Title: MGAL_10B079156, Spectrin beta chain, Mytilus galloprovincialis [A0A8B6DFL6]

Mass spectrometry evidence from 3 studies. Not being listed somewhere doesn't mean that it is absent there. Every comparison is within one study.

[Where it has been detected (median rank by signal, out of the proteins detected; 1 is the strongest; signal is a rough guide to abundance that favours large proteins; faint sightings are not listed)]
• hemocytes	rank 8 of 1100 (1 study)
• gill	rank 19 of 3600 (1 study)
• oocytes	rank 810 of 2700 (1 study)